Oryza sativa LOC_Os03g04370 (Expressed protein)

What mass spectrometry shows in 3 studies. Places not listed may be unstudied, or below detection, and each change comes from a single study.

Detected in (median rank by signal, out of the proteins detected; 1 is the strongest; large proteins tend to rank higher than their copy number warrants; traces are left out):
- leaf (Oryza sativa with Magnaporthe oryzae) [#720 of 2300 (1 study)]
- leaf [#3800 of 7500 (3 studies, 1100 to 5000)]
- seed [#3900 of 6000 (1 study)]